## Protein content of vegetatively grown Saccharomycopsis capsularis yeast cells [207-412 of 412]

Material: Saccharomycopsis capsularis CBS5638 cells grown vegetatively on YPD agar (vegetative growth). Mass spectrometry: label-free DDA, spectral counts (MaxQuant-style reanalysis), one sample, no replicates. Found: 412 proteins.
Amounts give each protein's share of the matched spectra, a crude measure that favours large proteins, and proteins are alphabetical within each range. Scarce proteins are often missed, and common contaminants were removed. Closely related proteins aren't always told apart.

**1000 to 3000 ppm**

| gene | name |
| --- | --- |
| DASC09_004900 | T-complex protein 1 subunit alpha |
| DASC09_013090 | Chaperone ATPase |
| DASC09_018130 | Carbamoyl phosphate synthase arginine-specific large chain |
| DASC09_022600 | 26S proteasome regulatory subunit 6B homolog |
| DASC09_026500 | glutamine--fructose-6-phosphate transaminase (isomerizing) |
| DASC09_044850 | Proteasome regulatory particle base subunit |
| DASC09_047060 | T-complex protein 1 subunit epsilon |
| DASC09_047170 | Glycogen [starch] synthase |
| DASC09_047580 | Pentafunctional AROM polypeptide |
| DASC09_049470 | Nucleolar protein 58 |
| DASC09_058140 | Isocitrate dehydrogenase |
| DASC09_062050 | Acetyl-coenzyme A synthetase |

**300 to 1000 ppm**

| gene | protein name |
| --- | --- |
| ADI1 | Acireductone dioxygenase |
| DASC09_000240 | Protein phosphatase 2A structural subunit |
| DASC09_000680 | Porin |
| DASC09_001610 | Dynamin-related GTPase |
| DASC09_002080 | Ubiquitin carboxyl-terminal hydrolase |
| DASC09_002280 | 60S ribosomal protein L6 |
| DASC09_002910 | Mitochondrial 37S ribosomal protein |
| DASC09_003150 | 3-isopropylmalate dehydratase |
| DASC09_003270 | Ion-transporting P-type ATPase |
| DASC09_003410 | ATP phosphoribosyltransferase |
| DASC09_004110 | Metalloaminopeptidase |
| DASC09_004210 | Trehalose-phosphatase |
| DASC09_004410 | 2-isopropylmalate synthase |
| DASC09_004660 | Dipeptidyl peptidase 3 |
| DASC09_005420 | Hsp10 protein |
| DASC09_005770 | Coatomer subunit beta' |
| DASC09_006320 | ATP-dependent RNA helicase DBP3 |
| DASC09_006700 | Altered inheritance of mitochondria protein 9, mitochondrial |
| DASC09_006760 | Coatomer subunit alpha |
| DASC09_006830 | E3 ubiquitin-protein ligase |
| DASC09_007030 | Ribosomal 40S subunit protein S16B |
| DASC09_007470 | E3 ubiquitin ligase complex SCF subunit |
| DASC09_008250 | Pse1 protein |
| DASC09_009110 | Aspartate aminotransferase |
| DASC09_009530 | Vesicular-fusion protein SEC18 |
| DASC09_010410 | Valine--tRNA ligase, mitochondrial |
| DASC09_010600 | 1,4-alpha-glucan-branching enzyme |
| DASC09_010640 | thioredoxin-dependent peroxiredoxin |
| DASC09_010790 | Ribosomal 60S subunit protein L11B |
| DASC09_010910 | 26S proteasome regulatory subunit 7 homolog |
| DASC09_011300 | Ribosomal 60S subunit protein L32 |
| DASC09_011480 | Ent3 protein |
| DASC09_011570 | Vacuolar transporter chaperone complex subunit 4 |
| DASC09_012070 | Phosphotransferase |
| DASC09_012370 | S-(hydroxymethyl)glutathione dehydrogenase |
| DASC09_012650 | H/ACA ribonucleoprotein complex subunit |
| DASC09_013110 | Tryptophan--tRNA ligase, cytoplasmic |
| DASC09_013600 | Multiprotein-bridging factor 1 |
| DASC09_014000 | Proteasome core particle subunit alpha 5 |
| DASC09_014310 | DNA-directed RNA polymerase subunit |
| DASC09_014680 | Proteasome regulatory particle lid subunit |
| DASC09_015420 | ATP-binding cassette bilirubin transporter |
| DASC09_015430 | Oxysterol-binding protein related protein |
| DASC09_015550 | Zinc finger-containing protein |
| DASC09_015990 | rRNA 2'-O-methyltransferase fibrillarin |
| DASC09_016710 | 40S ribosomal protein S21 |
| DASC09_017110 | Eukaryotic translation initiation factor 2 subunit gamma |
| DASC09_017450 | Mannosyltransferase complex subunit |
| DASC09_017460 | Phosphoacetylglucosamine mutase |
| DASC09_017620 | OBG-type G domain-containing protein |
| DASC09_017740 | Glutathione S-transferase omega-like 2 |
| DASC09_017890 | RuvB-like helicase |
| DASC09_018230 | arginine--tRNA ligase |
| DASC09_018550 | Ras-related protein SEC4 |
| DASC09_018930 | Carnitine O-acetyltransferase |
| DASC09_019040 | Cytochrome b5 heme-binding domain-containing protein |
| DASC09_019340 | Glycine cleavage system P protein |
| DASC09_019800 | Proteasome core particle subunit alpha 4 |
| DASC09_019850 | non-specific serine/threonine protein kinase |
| DASC09_019920 | Superoxide dismutase |
| DASC09_020550 | NADH-quinone oxidoreductase subunit D domain-containing protein |
| DASC09_020820 | Cystathionine beta-synthase |
| DASC09_020860 | Proteasome regulatory particle lid subunit |
| DASC09_021290 | phenylalanine--tRNA ligase |
| DASC09_021570 | Ribosomal eL28/Mak16 domain-containing protein |
| DASC09_021700 | Septin |
| DASC09_021850 | Sedoheptulose-bisphosphatase |
| DASC09_022180 | Small ribosomal subunit protein uS10 |
| DASC09_022300 | Bifunctional hydroxyacyl-CoA dehydrogenase/enoyl-CoA hydratase |
| DASC09_022390 | Eukaryotic translation initiation factor 5B |
| DASC09_022570 | ATP synthase subunit d, mitochondrial |
| DASC09_022750 | Glycerol-3-phosphate dehydrogenase |
| DASC09_022800 | Hsp90 cochaperone |
| DASC09_022880 | Leucine aminopeptidase 2 |
| DASC09_023230 | Transaldolase |
| DASC09_023310 | YL17 |
| DASC09_023570 | Superoxide dismutase |
| DASC09_023780 | Cell division control protein 10 |
| DASC09_024530 | Signal recognition particle 54 kDa protein |
| DASC09_024660 | Farnesyl pyrophosphate synthase |
| DASC09_025020 | Mitogen-activated protein kinase |
| DASC09_025790 | Translation initiation factor eIF2 subunit alpha |
| DASC09_026340 | 40S ribosomal protein S7 |
| DASC09_027300 | Csr1 protein |
| DASC09_027480 | coproporphyrinogen oxidase |
| DASC09_027530 | Myosin 2 |
| DASC09_027870 | sphingolipid C(9)-methyltransferase |
| DASC09_028090 | Tryptophan synthase |
| DASC09_028610 | GTPase-activating protein |
| DASC09_029560 | Glucose-6-phosphate 1-dehydrogenase |
| DASC09_029790 | Translation initiation factor eIF5 |
| DASC09_029910 | Snd3 protein |
| DASC09_030380 | M-AAA protease subunit |
| DASC09_030800 | Phosphoribosylaminoimidazole-succinocarboxamide synthase |
| DASC09_031220 | Cwh43 protein |
| DASC09_032070 | histidinol-phosphate transaminase |
| DASC09_032200 | L17A |
| DASC09_032250 | Histone H2A |
| DASC09_032760 | allantoicase |
| DASC09_033030 | Translation initiation factor eIF4E |
| DASC09_033290 | Methylsterol monooxygenase |
| DASC09_033330 | Acyl-CoA dehydrogenase |
| DASC09_033370 | Actin-related protein 2 |
| DASC09_033450 | 40S ribosomal protein S25 |
| DASC09_033790 | D-arabinitol 2-dehydrogenase [ribulose-forming] |
| DASC09_034510 | Chaperone ATPase |
| DASC09_034610 | Multifunctional fusion protein |
| DASC09_035980 | Survival protein SurE-like phosphatase/nucleotidase domain-containing protein |
| DASC09_036400 | ribose-phosphate diphosphokinase |
| DASC09_036600 | asparagine--tRNA ligase |
| DASC09_037590 | Glutathione reductase |
| DASC09_037940 | ADP-ribosylation factor GTPase-activating protein |
| DASC09_038020 | Elongation factor 1 alpha-like protein |
| DASC09_038330 | Trans-hexaprenyltranstransferase |
| DASC09_038540 | Glutamine synthetase |
| DASC09_038590 | ATP-dependent RNA helicase |
| DASC09_038700 | Guanine nucleotide exchange factor |
| DASC09_038970 | Hypoxanthine phosphoribosyltransferase |
| DASC09_039750 | Tyrosine--tRNA ligase |
| DASC09_039940 | sterol 14alpha-demethylase |
| DASC09_040160 | Hsp70 family ATPase |
| DASC09_041490 | Proteasome core particle subunit alpha 3 |
| DASC09_041510 | Prohibitin |
| DASC09_042560 | Proteasome core particle subunit alpha 1 |
| DASC09_042660 | Uncharacterized protein |
| DASC09_044010 | glutamine--tRNA ligase |
| DASC09_044110 | Deoxyhypusine synthase |
| DASC09_044240 | Proteasome regulatory particle lid subunit |
| DASC09_044630 | Dolichyl-phosphate-mannose--protein mannosyltransferase |
| DASC09_044830 | GPN-loop GTPase |
| DASC09_045290 | Mitochondrial import inner membrane translocase subunit |
| DASC09_045760 | Amidophosphoribosyltransferase |
| DASC09_046180 | Malic enzyme |
| DASC09_046330 | Eukaryotic translation initiation factor 5A |
| DASC09_046410 | Protein ARG5,6, mitochondrial |
| DASC09_046740 | Chromatin-silencing transcriptional regulator |
| DASC09_046970 | Anp1 protein |
| DASC09_048120 | dihydroxy-acid dehydratase |
| DASC09_048570 | Isocitrate dehydrogenase |
| DASC09_048800 | Aha1 protein |
| DASC09_048980 | Gvp36 protein |
| DASC09_049070 | Argininosuccinate synthase |
| DASC09_049140 | Band 7 domain-containing protein |
| DASC09_049370 | 13 kDa ribonucleoprotein-associated protein |
| DASC09_049550 | Ssz1 protein |
| DASC09_049880 | 26S proteasome regulatory subunit RPN2 |
| DASC09_049890 | Histidine--tRNA ligase, mitochondrial |
| DASC09_050120 | GTP cyclohydrolase 1 |
| DASC09_050550 | thioredoxin-dependent peroxiredoxin |
| DASC09_050920 | Uncharacterized protein |
| DASC09_051270 | H(+)-transporting V1 sector ATPase subunit E |
| DASC09_051670 | CTP synthase |
| DASC09_051710 | Septin |
| DASC09_052350 | Imidazoleglycerol-phosphate dehydratase |
| DASC09_052710 | Sterol 24-C-methyltransferase |
| DASC09_052720 | Alpha-mannosidase |
| DASC09_052760 | Aldehyde dehydrogenase (NAD(P)(+)) |
| DASC09_052900 | Acyl carrier protein |
| DASC09_052910 | Oxysterol-binding protein related protein |
| DASC09_053080 | Nascent polypeptide-associated complex subunit alpha |
| DASC09_053770 | Cytochrome c oxidase subunit 4, mitochondrial |
| DASC09_053780 | 40S ribosomal protein S26 |
| DASC09_053790 | Protein phosphatase PP2A regulatory subunit B |
| DASC09_054460 | Calmodulin |
| DASC09_055680 | homoisocitrate dehydrogenase |
| DASC09_056250 | Heat shock protein 70 |
| DASC09_056310 | Nucleolar protein 2 |
| DASC09_056540 | Ribosomal 60S subunit protein L42B |
| DASC09_056910 | Vacuolar transporter chaperone |
| DASC09_057160 | RP28 |
| DASC09_057330 | Guanylate kinase |
| DASC09_057600 | Actin |
| DASC09_058000 | Rab family GTPase |
| DASC09_058130 | Autophagy-related protein |
| DASC09_059120 | Coatomer subunit gamma |
| DASC09_059210 | Trifunctional formate-tetrahydrofolate ligase/methenyltetrahydrofolate cyclohydrolase/methylenetetrahydrofolate dehydrogenase |
| DASC09_059410 | Serine/threonine-protein phosphatase |
| DASC09_059670 | malate synthase |
| DASC09_060190 | Metalloendopeptidase |
| DASC09_060330 | Prohibitin |
| DASC09_060510 | Ggc1 protein |
| DASC09_060540 | Acyl-CoA desaturase |
| DASC09_060710 | ATP-dependent 6-phosphofructokinase |
| DASC09_061420 | Ras family GTPase |
| DASC09_061790 | Histidine biosynthesis trifunctional protein |
| DASC09_062300 | Proteinase B |
| DASC09_063490 | Mannosyl-oligosaccharide glucosidase |
| DASC09_063910 | Alpha-1,6-mannosyltransferase |
| DASC09_063930 | Ribonucleoside-diphosphate reductase |
| DASC09_064200 | Monothiol glutaredoxin |
| INT6 | Eukaryotic translation initiation factor 3 subunit E |
| LIA1 | Deoxyhypusine hydroxylase |
| MEF1 | Elongation factor G, mitochondrial |
| PIM1 | Lon protease homolog, mitochondrial |